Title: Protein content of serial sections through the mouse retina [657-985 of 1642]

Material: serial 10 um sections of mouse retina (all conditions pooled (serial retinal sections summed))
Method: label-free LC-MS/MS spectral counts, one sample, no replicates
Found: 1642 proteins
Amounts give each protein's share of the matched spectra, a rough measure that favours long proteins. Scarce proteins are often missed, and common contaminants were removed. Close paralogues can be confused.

Rank	Gene	Amount (ppm)
657	Rpn2	350
658	Usp7	330
659	Pfn1	330
660	Mtch2	330
661	Guk1	330
662	Slc25a33	330
663	Pafah1b1	330
664	Txnrd1	330
665	Srp72	330
666	Elmod2	330
667	Mpdz	330
668	Aqp1	330
669	Sarm1	330
670	Aldh18a1	330
671	Spag9	330
672	Kiaa1549	330
673	Ppa2	330
674	Hdlbp	330
675	Bfsp1	330
676	Tmx2	330
677	Llgl2	330
678	Copg1	330
679	Ppm1b	330
680	Snrpa1	330
681	Tcea1	330
682	Nptn	330
683	Stt3b	330
684	Sarnp	330
685	Sec23ip	330
686	Emc1	330
687	Psmb4	330
688	Glmn	330
689	Ric8b	330
690	Atxn2l	330
691	Atp6v1d	330
692	Nap1l1	330
693	Phpt1	330
694	Set	310
695	Hdgfl2	310
696	Srrm2	310
697	Actn1	310
698	Ddx21	310
699	Sncb	310
700	Hdac2	310
701	Idh3g	310
702	Idh2	310
703	Ubr4	310
704	Atad3a	310
705	Optn	310
706	Elp1	310
707	Pdxdc1	310
708	Naa25	310
709	Syncrip	310
710	Aifm1	310
711	Tpp2	310
712	Thop1	310
713	Cmpk1	310
714	Fam3c	310
715	Txnl1	310
716	Ap3d1	310
717	Slc38a3	310
718	Cnrip1	310
719	Gsr	310
720	Tmed10	310
721	Hcfc1	310
722	Sec23a	310
723	Mpp4	310
724	Znf512	310
725	Eif1a	290
726	Ephx2	290
727	Lgalsl	290
728	Hsd17b4	290
729	Stoml2	290
730	Lrrc59	290
731	Glb1l2	290
732	Wdr54	290
733	Cdc37	290
734	RO60	290
735	Slc25a35	290
736	Tcerg1	290
737	Gdpd1	290
738	Cplx4	290
739	Kcnj14	290
740	Cyfip2	290
741	Puf60	290
742	Rpl10	290
743	Fkbp8	290
744	Ola1	290
745	Ass1	290
746	Trim28	290
747	Prpf19	290
748	Trim3	290
749	Ahsa1	290
750	Ppp3cc	290
751	Rbm39	290
752	Smim40	290
753	Msi2	290
754	Ube2v1	290
755	Nop58	290
756	Smarcc2	290
757	Mybbp1a	290
758	Mtdh	290
759	Cdh2	290
760	Blvra	290
761	Sub1	290
762	Ptbp2	290
763	Cars1	290
764	Pals1	290
765	Dido1	290
766	Ddx46	290
767	Arr3	270
768	Ranbp3	270
769	Lman1	270
770	Alg10b	270
771	Cirbp	270
772	Rpl18a	270
773	Rplp2	270
774	Pcna	270
775	Akr1b1	270
776	Hspe1	270
777	Arvcf	270
778	Crybb3	270
779	Psmb7	270
780	Vps4a	270
781	Slc16a3	270
782	Htra2	270
783	Dhdh	270
784	Tmem237	270
785	Cbx3	270
786	Ctnnbl1	270
787	Wdr47	270
788	Golgb1	270
789	Eml1	270
790	Yes1	270
791	Akr1e2	270
792	Por	270
793	Dhx29	270
794	Ncln	270
795	Lman2	270
796	Rasgrf2	270
797	Dpysl5	270
798	Gsk3b	270
799	Sgip1	270
800	Cpox	270
801	Hsph1	270
802	Cc2d2a	270
803	Htatsf1	270
804	Ddx42	270
805	Rps14	270
806	Eef1d	270
807	Ap1g1	270
808	Capza1	250
809	Acaa1a	250
810	Hdgfl3	250
811	Lima1	250
812	Sf3a3	250
813	Mpp2	250
814	Arl13b	250
815	Fam120c	250
816	Supt5h	250
817	Taok3	250
818	Rbmx	250
819	Nmt1	250
820	Prmt1	250
821	Pycr2	250
822	Apex1	250
823	Mtrex	250
824	Akap9	250
825	Myh9	250
826	Cdhr1	250
827	Hnrnpul1	250
828	Arl6ip5	250
829	Nif3l1	250
830	Psmb2	250
831	Pgm3	250
832	Sec22b	250
833	Slc25a20	250
834	Srsf5	250
835	Slc6a6	250
836	Wdr77	250
837	Gnai2	250
838	Enoph1	250
839	Pde12	250
840	Phyhipl	250
841	Bin1	250
842	Tsnax	250
843	Eml3	250
844	Bfsp2	250
845	Actl6a	250
846	Ndufa10	250
847	Dpm1	250
848	Pitpnm3	250
849	Dnajc6	250
850	Ndufs7	250
851	Pde6d	250
852	Npm1	230
853	Trappc3	230
854	Bbs5	230
855	Rdh11	230
856	Gstm5	230
857	Gnaq	230
858	Sdhb	230
859	Usp10	230
860	Pcca	230
861	Copg2	230
862	Appl1	230
863	Dync1li2	230
864	Sh3gl2	230
865	Snx27	230
866	Pter	230
867	Atp1b3	230
868	Tceal3	230
869	Ptms	230
870	Rrp1b	230
871	Chmp2a	230
872	Sugp2	230
873	Dctn5	230
874	Ndufa12	230
875	Macf1	230
876	Clptm1	230
877	Akr1a1	230
878	Prnp	230
879	Fabp7	230
880	Nphp4	230
881	Rpl9	230
882	Septin8	230
883	Afdn	230
884	Cspg5	230
885	Plekhb1	230
886	Pdia6	230
887	Kif3b	230
888	Metap2	230
889	Atp5pd	230
890	Fscn2	230
891	Tmed2	230
892	Cdc5l	230
893	Add3	230
894	Cyb5r1	230
895	Slc39a7	230
896	Sccpdh	230
897	Gbe1	230
898	Safb	230
899	Psat1	230
900	Ppm1h	230
901	Znf385a	230
902	Cep290	230
903	Cdipt	210
904	Pnn	210
905	Son	210
906	Dnmt3a	210
907	Cpsf6	210
908	Dhx30	210
909	Parp1	210
910	Armt1	210
911	Vat1l	210
912	Rbm17	210
913	Crb1	210
914	Brd3	210
915	Paics	210
916	Mtnd1	210
917	Rheb	210
918	Pfas	210
919	Txn	210
920	Psmg1	210
921	Pccb	210
922	Acsl3	210
923	Eif3i	210
924	Itgb8	210
925	Wbp11	210
926	Icmt	210
927	Kyat1	210
928	Sf1	210
929	Sart1	210
930	Sart3	210
931	Gmps	210
932	Csnk1a1	210
933	Ube2z	210
934	Cbr1	210
935	Psmd6	210
936	Trnt1	210
937	Cpne3	210
938	Poc5	210
939	Oxsr1	210
940	Fen1	210
941	Psma2	210
942	Hsd17b8	210
943	Uchl5	210
944	Ppp3cb	210
945	Pgm2l1	210
946	Ppm1a	210
947	Uqcrb	210
948	Adpgk	210
949	Lasp1	210
950	Slc25a25	210
951	Rars2	210
952	Tm9sf2	210
953	Pigg	210
954	Plxnb2	210
955	Padi2	210
956	Pgp	190
957	Pde6g	190
958	Gpr37	190
959	Ndrg1	190
960	Ptpa	190
961	Cyc1	190
962	Eif2b5	190
963	1810009N02Rik	190
964	Tub	190
965	Alad	190
966	Tmem30a	190
967	Slc6a13	190
968	Pafah1b3	190
969	Lnpk	190
970	Ndufs6	190
971	Pex14	190
972	Rpl22	190
973	Ndufb3	190
974	Lrrc57	190
975	Fdps	190
976	Hba	190
977	Amph	190
978	Pmm2	190
979	Fth1	190
980	Mmp2	190
981	Rtn3	190
982	Ergic1	190
983	Nphp1	190
984	Kdm3b	190
985	Cdk11b	190